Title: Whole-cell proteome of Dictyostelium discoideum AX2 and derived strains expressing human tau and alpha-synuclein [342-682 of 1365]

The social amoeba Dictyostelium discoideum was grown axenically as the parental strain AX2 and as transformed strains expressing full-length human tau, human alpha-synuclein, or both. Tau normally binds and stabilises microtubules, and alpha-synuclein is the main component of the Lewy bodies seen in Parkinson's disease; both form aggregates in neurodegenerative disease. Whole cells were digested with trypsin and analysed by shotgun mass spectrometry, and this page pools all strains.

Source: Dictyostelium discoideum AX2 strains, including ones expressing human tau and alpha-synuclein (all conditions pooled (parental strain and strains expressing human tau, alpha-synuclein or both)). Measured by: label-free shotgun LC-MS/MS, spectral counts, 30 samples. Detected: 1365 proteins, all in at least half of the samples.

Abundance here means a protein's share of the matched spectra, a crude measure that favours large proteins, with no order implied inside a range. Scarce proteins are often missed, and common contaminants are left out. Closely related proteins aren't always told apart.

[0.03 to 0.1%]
abcE1 (RNaseL inhibitor-like protein ABCE.1)
abcG9 (ABC transporter G family member 9)
abpE-1 (Drebrin-like protein)
acadsb (Probable short/branched chain specific acyl-CoA dehydrogenase)
acpA (F-actin-capping protein subunit beta)
acy1 (Aminoacylase-1)
adh5 (Alcohol dehydrogenase class-3)
adkA (Adenylate kinase)
adprt1A (Poly [ADP-ribose] polymerase)
adprt3 (Poly [ADP-ribose] polymerase)
allC (Allantoicase)
alrE (Aldo-keto reductase)
amdA (AMP deaminase)
ap1b1 (AP-1 complex subunit beta)
aprA (Autocrine proliferation repressor protein A)
arcC (Actin-related protein 2/3 complex subunit 3)
arcE (Actin-related protein 2/3 complex subunit 5)
argD (Probable acetylornithine aminotransferase, mitochondrial)
atp5f1d (ATP synthase F(1) complex subunit delta, mitochondrial)
atp6v1d (V-type proton ATPase subunit D)
bcaA (Branched-chain-amino-acid aminotransferase)
bkdB (2-oxoisovalerate dehydrogenase subunit beta, mitochondrial)
bkdC (Dihydrolipoamide acetyltransferase component of pyruvate dehydrogenase complex)
capB (cAMP-binding protein 2)
cbp2 (Calcium-binding protein 2)
cbpM (Calcium-binding protein M)
cct2 (T-complex protein 1 subunit beta)
cct4 (T-complex protein 1 subunit delta)
cct6 (T-complex protein 1 subunit zeta)
cct7 (T-complex protein 1 subunit eta)
clua (Clustered mitochondria protein homolog)
cnrI (Putative countin receptor Cnr9)
copb (Coatomer subunit beta)
copb2 (Coatomer subunit beta')
copG (Coatomer subunit gamma)
cosA (Protein costars)
cox1/2 (Cytochrome c oxidase subunit 1+2)
cox3 (Cytochrome c oxidase subunit 3)
cpiA (Cystatin-A1)
cpox (Oxygen-dependent coproporphyrinogen-III oxidase)
cprD (Cysteine proteinase 4)
cprG (Cysteine proteinase 7)
cryS (Crystal protein)
cshA (Citrate synthase, peroxisomal)
csn1 (COP9 signalosome complex subunit 1)
csn2 (COP9 signalosome complex subunit 2)
csn3 (COP9 signalosome complex subunit 3)
csn4 (COP9 signalosome complex subunit 4)
cxdA (Cytochrome c oxidase subunit 4, mitochondrial)
cyp524A1 (Probable cytochrome P450 524A1)
cysS (Cysteine--tRNA ligase, cytoplasmic)
cytC (Cytochrome c)
DD3-3 (Protein DD3-3)
DDB0167345 (Short-chain dehydrogenase/reductase family protein)
DDB0167388 (Transmembrane protein)
DDB0167402 (Uncharacterized protein)
DDB0167407 (NmrA-like domain-containing protein)
DDB0168319 (Glutathione S-transferase domain-containing protein)
DDB0168738 (Arginine deiminase)
DDB0168777 (Uncharacterized protein)
DDB0169112 (NAD-dependent epimerase/dehydratase family protein)
DDB0169374 (HAD superfamily hydrolase-like, type 3)
DDB0169464 (Acyl-coenzyme A oxidase)
DDB0169506 (Alpha amylase domain-containing protein)
DDB0184078 (Calmodulin)
DDB0184090 (Uncharacterized protein)
DDB0184409 (acylaminoacyl-peptidase)
DDB0186029 (Short-chain dehydrogenase/reductase family protein)
DDB0186093 (Calcium-transporting ATPase)
DDB0186153 (Uncharacterized protein)
DDB0186283 (AMP-dependent synthetase/ligase domain-containing protein)
DDB0186613 (Uncharacterized protein)
DDB0186893 (Uncharacterized protein)
DDB0186910 (J domain-containing protein)
DDB0187236 (Proline iminopeptidase)
DDB0187592 (phosphoenolpyruvate carboxylase)
DDB0187826 (CBS domain-containing protein)
DDB0188084 (Acyl-coenzyme A oxidase)
DDB0188234 (AAA ATPase domain-containing protein)
DDB0188270 (Short-chain dehydrogenase/reductase family protein)
DDB0188843 (Peptidase S53 domain-containing protein)
DDB0189496 (Uncharacterized protein)
DDB0189735 (CS domain-containing protein)
DDB0190490 (WH2 domain-containing protein)
DDB0190556 (Maltase)
DDB0190788 (Endoglycoceramidase)
DDB0190979 (Importin 4)
DDB0191714 (Serine protease K12H4.7)
DDB0191832 (RuvB-like helicase)
DDB0191909 (Thioredoxin domain-containing protein)
DDB0201846 (RNA-binding region RNP-1 domain-containing protein)
DDB0202574 (SAM-dependent methyltransferase Erg6/SMT-type domain-containing protein)
DDB0204089 (Nucleoside diphosphate-linked moiety X motif 6)
DDB0204129 (N-acetyltransferase domain-containing protein)
DDB0204282 (Uncharacterized protein)
DDB0204291 (RNA helicase)
DDB0204324 (RNA recognition motif-containing protein RRM)
DDB0204712 (Uncharacterized protein)
DDB0204927 (Uncharacterized protein)
DDB0205008 (Peptidase M20 dimerisation domain-containing protein)
DDB0205217 (3-hydroxybutyryl-CoA dehydrogenase)
DDB0206195 (Regulator of microtubule dynamics protein 1)
DDB0206429 (cathepsin X)
DDB0215296 (Thioredoxin domain-containing protein)
DDB0217007 (Enoyl reductase (ER) domain-containing protein)
DDB0217073 (Phox domain-containing protein)
DDB0217906 (Pesticidal crystal protein domain-containing protein)
DDB0218053 (Bacterial transferase hexapeptide repeat-containing protein)
DDB0219436 (HIT domain-containing protein)
DDB0219654 (Cysteine protease)
DDB0230064 (Sulfate adenylyltransferase)
DDB0231298 (Endothelial monocyte-activating polypeptide II pro-EMAP II family protein)
DDB0231434 (Putative glutathione S-transferase)
DDB0231435 (Putative glutathione S-transferase)
DDB0231474 (Aldehyde dehydrogenase)
DDB0231503 (Aldehyde dehydrogenase)
DDB_G0268064 (Acyl-protein thioesterase 1 homolog 2)
DDB_G0268652 (3'(2'),5'-bisphosphate nucleotidase)
DDB_G0272318 (Importin subunit alpha-B)
DDB_G0272418 (Thioredoxin fold domain-containing protein)
DDB_G0274661 (Uncharacterized protein)
DDB_G0274775 (PH domain-containing protein DDB_G0274775)
DDB_G0275081 (2-aminomuconate deaminase)
DDB_G0275301 (BAR domain-containing protein)
DDB_G0275913 (Putative acetyltransferase DDB_G0275913)
DDB_G0276279 (Uncharacterized protein)
DDB_G0278295 (Putative phosphatidylglycerol/phosphatidylinositol transfer protein DDB_G0278295)
DDB_G0279973 (AhpC/TSA family protein)
DDB_G0280445 (Glutathione-dependent formaldehyde-activating, GFA family protein)
DDB_G0281309 (Cytokinin riboside 5'-monophosphate phosphoribohydrolase)
DDB_G0282153 (Saposin B-type domain-containing protein)
DDB_G0282243 (NHP2-like protein 1 homolog)
DDB_G0282517 (1-Cys peroxiredoxin)
DDB_G0283803 (Phosphatidylethanolamine-binding protein PEBP)
DDB_G0283915 (Esterase/lipase/thioesterase domain-containing protein)
DDB_G0284097 (Putative uncharacterized protein DDB_G0284097)
DDB_G0284681 (SCP2 domain-containing protein)
DDB_G0284755 (Probable acid phosphatase DDB_G0284755)
DDB_G0286171 (Probable cytochrome b-c1 complex subunit 7)
DDB_G0286651 (Saposin B domain-containing protein)
DDB_G0286969 (von Willebrand factor A domain-containing protein DDB_G0286969)
DDB_G0288011 (Methyltransferase type 11 domain-containing protein)
DDB_G0288133 (Uncharacterized protein DDB_G0288133)
DDB_G0288155 (Uncharacterized protein DDB_G0288155)
DDB_G0288629 (Uncharacterized protein DDB_G0288629)
DDB_G0290223 (PXMP2/4 family protein 3)
DDB_G0293122 (Glutathione S-transferase)
DDB_G0294597 (Beta-lactamase family protein)
DDB_G0294627 (MaoC-like dehydratase domain-containing protein)
ddj1 (Heat shock protein)
ddost (Dolichyl-diphosphooligosaccharide--protein glycosyltransferase 48 kDa subunit)
ddx3 (Probable ATP-dependent RNA helicase ddx3)
ddx6 (Probable ATP-dependent RNA helicase ddx6)
dlpA (Dynamin-like protein A)
dscD-1 (Discoidin-1 subunit D)
dymA (Dynamin-A)
eapA (Alkyldihydroxyacetonephosphate synthase)
echs1 (Probable enoyl-CoA hydratase, mitochondrial)
eif2s1 (Eukaryotic translation initiation factor 2 subunit 1)
eif2s2 (Eukaryotic translation initiation factor 2 subunit 2)
eif2s3 (Eukaryotic translation initiation factor 2 subunit 3)
eif3A (Eukaryotic translation initiation factor 3 subunit A)
eif3B (Eukaryotic translation initiation factor 3 subunit B)
eif3C (Eukaryotic translation initiation factor 3 subunit C)
eif3d (Eukaryotic translation initiation factor 3 subunit D)
eif3E (Eukaryotic translation initiation factor 3 subunit E)
eif3f (Eukaryotic translation initiation factor 3 subunit F)
eif3H (Eukaryotic translation initiation factor 3 subunit H)
eif3J (Eukaryotic translation initiation factor 3 subunit J)
eif5 (Eukaryotic translation initiation factor 5)
eif5b (Eukaryotic translation initiation factor 5B)
eif6 (Eukaryotic translation initiation factor 6)
erf1 (Eukaryotic peptide chain release factor subunit 1)
erg2 (Protein erg2 homolog)
erg24 (Delta(14)-sterol reductase)
etfa (Electron transfer flavoprotein subunit alpha, mitochondrial)
fam49 (Protein FAM49 homolog)
fbl (rRNA 2'-O-methyltransferase fibrillarin)
fhbA (Flavohemoprotein A)
fkbp1 (FK506-binding protein 1)
fkbp4 (FK506-binding protein 4)
fkbp5 (FK506-binding protein 5)
forA (Formin-A)
fps (Farnesyl diphosphate synthase)
gag (Gag)
gar1 (Probable H/ACA ribonucleoprotein complex subunit 1)
gchA (GTP cyclohydrolase 1)
gcn1 (eIF-2-alpha kinase activator GCN1)
gloB2 (Glyoxylase B2)
glrx3 (Glutaredoxin-3 homolog)
gpi (Glucose-6-phosphate isomerase)
gpmA (Probable phosphoglycerate mutase)
H4a (Histone H4)
haao (3-hydroxyanthranilate 3,4-dioxygenase)
hagh (Hydroxyacylglutathione hydrolase)
hal (Probable histidine ammonia-lyase)
hatA (Hisactophilin-1)
hexa1 (Beta-hexosaminidase subunit A1)
hgd (Homogentisate 1,2-dioxygenase)
hgsA (Hydroxymethylglutaryl-CoA synthase A)
hibA (Probable 3-hydroxyisobutyrate dehydrogenase, mitochondrial)
hisS (Histidine--tRNA ligase, cytoplasmic)
hprT (Hypoxanthine-guanine phosphoribosyltransferase)
ileS (Probable isoleucine--tRNA ligase, cytoplasmic)
ilvB (Thiamine pyrophosphate-binding enzyme family protein)
kmo (Kynurenine 3-monooxygenase)
limE (LIM domain-containing protein E)
mai (Maleylacetoacetate isomerase)
maoA (Probable flavin-containing monoamine oxidase A)
mccA (Methylcrotonoyl-CoA carboxylase subunit alpha, mitochondrial)
mccb (Methylcrotonoyl-CoA carboxylase beta chain, mitochondrial)
mcee (Methylmalonyl-CoA epimerase, mitochondrial)
mcfQ (Mitochondrial substrate carrier family protein Q)
mcfT (Probable mitochondrial 2-oxodicarboxylate carrier)
mcfZ (Mitochondrial substrate carrier family protein Z)
mecr (Enoyl-[acyl-carrier-protein] reductase, mitochondrial)
metE (5-methyltetrahydropteroyltriglutamate--homocysteine methyltransferase)
mfeA (Peroxisomal multifunctional enzyme A)
mgm101 (Mitochondrial genome maintenance protein mgm101 homolog)
modA (Neutral alpha-glucosidase AB)
mroh1 (Maestro heat-like repeat-containing protein family member 1)
mtpn (Myotrophin homolog)
mvd (Diphosphomevalonate decarboxylase)
myoE (Myosin IE heavy chain)
nacA (Nascent polypeptide-associated complex subunit alpha)
nacB (Nascent polypeptide-associated complex subunit beta)
nad11 (NADH-ubiquinone oxidoreductase 75 kDa subunit)
nad7 (NADH-ubiquinone oxidoreductase 49 kDa subunit)
nae1 (NEDD8-activating enzyme E1 regulatory subunit)
nagk (N-acetyl-D-glucosamine kinase)
napA (Nck-associated protein 1 homolog)
ndufa9 (NADH dehydrogenase [ubiquinone] 1 alpha subcomplex subunit 9, mitochondrial)
ndufs7 (NADH dehydrogenase [ubiquinone] iron-sulfur protein 7, mitochondrial)
ndufv1 (NADH dehydrogenase [ubiquinone] flavoprotein 1, mitochondrial)
nfs1 (Probable cysteine desulfurase, mitochondrial)
nipsnap (Protein NipSnap homolog)
nmt (Glycylpeptide N-tetradecanoyltransferase)
nola4 (Probable H/ACA ribonucleoprotein complex subunit 4)
nop56 (Nucleolar protein 56)
nop58 (Nucleolar protein 58)
nt5c2 (Cytosolic purine 5'-nucleotidase)
nutf2 (Nuclear transport factor 2)
odhA (Probable 2-oxoadipate dehydrogenase complex component E1 homolog)
omt9 (O-methyltransferase 9)
oxct1 (Probable succinyl-CoA:3-ketoacid coenzyme A transferase, mitochondrial)
p17 (Protein gp17)
pah (Phenylalanine-4-hydroxylase)
pdx2 (Probable pyridoxal 5'-phosphate synthase subunit pdx2)
pefA (Penta-EF hand domain-containing protein 1)
pfkA (ATP-dependent 6-phosphofructokinase)
PFP1 (DJ-1/ThiJ/PfpI family protein)
pgmA (Phosphoglucomutase-1)
phbB (Prohibitin-2)
phesB (Phenylalanine--tRNA ligase beta subunit)
pirA (Protein pirA)
plbA (Phospholipase B-like protein A)
plbF (Phospholipase B-like protein F)
pmmA (Phosphomannomutase 1)
ponA (Ponticulin)
pppB (Serine/threonine-protein phosphatase PP1)
prep (Prolyl endopeptidase)
prkA (Uncharacterized protein)
psmA1 (Proteasome subunit alpha type-1)
psmA2 (Proteasome subunit alpha type-2)
psmA4 (Proteasome subunit alpha type-4)
psmA6 (Proteasome subunit alpha type-6)
psmB1 (Proteasome subunit beta type-1)
psmB4-1 (Proteasome subunit beta type-4)
psmB5 (Proteasome subunit beta type-5)
psmC1 (26S proteasome regulatory subunit 4 homolog)
psmC2 (26S proteasome regulatory subunit 7)
psmC4 (26S proteasome regulatory subunit 6B homolog)
psmC5 (26S proteasome regulatory subunit 8)
psmC6 (26S proteasome regulatory subunit 10B)
psmD14 (26S proteasome non-ATPase regulatory subunit 14)
psmD4 (26S proteasome non-ATPase regulatory subunit 4)
psmD7 (26S proteasome non-ATPase regulatory subunit 7)
psmD8-1 (Probable 26S proteasome non-ATPase regulatory subunit 8)
purF (Amidophosphoribosyltransferase)
pyr4 (Dihydroorotate dehydrogenase)
pyrK (UMP-CMP kinase)
rab11A (Ras-related protein Rab-11A)
rab1B (Ras-related protein Rab-1B)
rab2A (Ras-related protein Rab-2A)
rab32A (Ras-related protein Rab-32A)
rab8A (Ras-related protein Rab-8A)
rac1A (Rho-related protein rac1A)
racC (Rho-related protein racC)
racE (Rho-related protein racE)
rcbA (UV excision repair protein RAD23 homolog)
rdiA (Putative rho GDP-dissociation inhibitor 1)
rpl12 (Large ribosomal subunit protein uL11)
rpl13 (Large ribosomal subunit protein eL13)
rpl13a (Large ribosomal subunit protein uL13)
rpl17 (Large ribosomal subunit protein uL22)
rpl19 (Large ribosomal subunit protein eL19)
rpl24 (Large ribosomal subunit protein eL24)
rpl27 (Large ribosomal subunit protein eL27)
rpl27a (Large ribosomal subunit protein uL15)
rpl30 (Large ribosomal subunit protein eL30)
rpl34 (Large ribosomal subunit protein eL34)
rplp1 (Large ribosomal subunit protein P1)
rps11 (Small ribosomal subunit protein uS17)
rps13 (Small ribosomal subunit protein uS15)
rps15 (Small ribosomal subunit protein uS19)
rps19 (Small ribosomal subunit protein eS19)
rps23 (Small ribosomal subunit protein uS12)
rps24 (Small ribosomal subunit protein eS24)
rps26 (Small ribosomal subunit protein eS26)
sarA (Small COPII coat GTPase SAR1A)
scsA (Succinate--CoA ligase [ADP/GDP-forming] subunit alpha, mitochondrial)
sdhB (Succinate dehydrogenase [ubiquinone] iron-sulfur subunit, mitochondrial)
sec13 (Protein SEC13 homolog)
sec23 (Protein transport protein SEC23)
sec24l (Uncharacterized protein)
sec31 (Protein transport protein SEC31)
sec61a (Protein transport protein Sec61 subunit alpha)
snpA (Alpha-soluble NSF attachment protein)
sodA (Superoxide dismutase [Cu-Zn] 1)
sodC (Extracellular superoxide dismutase [Cu-Zn] 3)
spsA (Spermidine synthase)
sti1 (Protein STIP1 homolog)
svkA (Serine/threonine-protein kinase svkA)
talA (Talin-A)
tceb1 (Elongin-C)
thfA (Methylenetetrahydrofolate dehydrogenase [NAD(+)])
thyA (Flavin-dependent thymidylate synthase)
trap1 (TNF receptor-associated protein 1 homolog, mitochondrial)
tsfm (Elongation factor Ts, mitochondrial)
twfA (Twinfilin)
uba3 (NEDD8-activating enzyme E1 catalytic subunit)
ubcB (Ubiquitin conjugating enzyme E2 B)
ugpB (UTP--glucose-1-phosphate uridylyltransferase 2)
V4-7 (Peptidase S8 and S53 domain-containing protein)
valS1 (Probable valine--tRNA ligase, cytoplasmic)
vasp (Protein VASP homolog)
vilB (Protovillin)
vps26 (Vacuolar protein sorting-associated protein 26)
xpnpep1 (Xaa-Pro aminopeptidase 1)
xpo1 (Exportin-1)
zpr1 (Zinc finger protein ZPR1 homolog)